== Equus caballus TIMP1 (Metalloproteinase inhibitor 1) ==

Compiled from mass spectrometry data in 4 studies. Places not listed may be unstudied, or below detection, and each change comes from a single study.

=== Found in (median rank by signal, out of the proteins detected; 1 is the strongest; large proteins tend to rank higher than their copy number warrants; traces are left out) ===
• seminal plasma — #220 of 550 (1 study)
• myofibroblasts — #670 of 3200 (1 study)
• common digital extensor tendon — #1700 of 3800 (1 study)
• superficial digital flexor tendon — #2200 of 4600 (1 study)

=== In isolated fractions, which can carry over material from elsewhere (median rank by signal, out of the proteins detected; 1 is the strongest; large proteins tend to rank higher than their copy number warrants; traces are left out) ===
• co-culture, culture medium — #23 of 600 (1 study)
• myofibroblasts, culture medium — #33 of 610 (1 study)
• endometrial mesenchymal stem cells, culture medium — #22 of 230 (1 study)

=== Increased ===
• extracellular vesicles isolated from uterine lavage fluid of mares | pregnancy day 13 vs pregnancy day 10 after ovulation | quantified only in Pregnant day 13 (n=5)

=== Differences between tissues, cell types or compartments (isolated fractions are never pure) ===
• Equus caballus | deep digital flexor tendon vs common digital extensor tendon | 2.5-fold lower (n=19)